**Red blood cell metabolites in iron-loaded mice after 9 Gy total-body irradiation versus no irradiation**

Iron overload was modelled in mice with intravenous iron dextran before total-body caesium-137 irradiation, given in two fractions three hours apart. Red blood cells were sampled four days after irradiation and compared with those of non-irradiated iron-loaded mice. Marrow-ablative doses halt the supply of new red cells, so the circulating population ages.

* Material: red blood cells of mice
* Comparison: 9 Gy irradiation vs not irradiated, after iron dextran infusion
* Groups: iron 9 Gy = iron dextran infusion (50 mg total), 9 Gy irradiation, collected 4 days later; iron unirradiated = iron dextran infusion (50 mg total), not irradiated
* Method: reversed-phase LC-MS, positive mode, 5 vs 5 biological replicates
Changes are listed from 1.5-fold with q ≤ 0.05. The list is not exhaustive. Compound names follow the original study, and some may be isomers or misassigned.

Of 98 compounds compared, 1 was higher and 7 lower in “iron 9 Gy” than in “iron unirradiated”.

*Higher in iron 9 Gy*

| metabolite | fold | same direction in | q |
| --- | --- | --- | --- |
| Phosphate | 1.8x | 5/5 | 0.02 |

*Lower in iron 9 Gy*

| compound | fold | same direction in | q |
| --- | --- | --- | --- |
| Spermidine | 11x | 5/5 | 3e-07 |
| Spermine | 5.1x | 5/5 | 8e-06 |
| CAR 10:1 | 3.8x | 5/5 | 2e-05 |
| CAR 8:0 | 3.7x | 5/5 | 0.0001 |
| CAR 8:1 | 2.3x | 5/5 | 0.02 |
| Acetylcholine | 2x | 5/5 | 0.008 |
| Putrescine | 1.7x | 5/5 | 0.01 |

Polyamines dominate the decreases: spermidine drops about tenfold, with smaller falls in spermine and putrescine. Medium-chain acylcarnitines (C8:0, C8:1, C10:1) and acetylcholine are also lower, and phosphate is higher. Loss of polyamine-rich young red cells after marrow injury may contribute.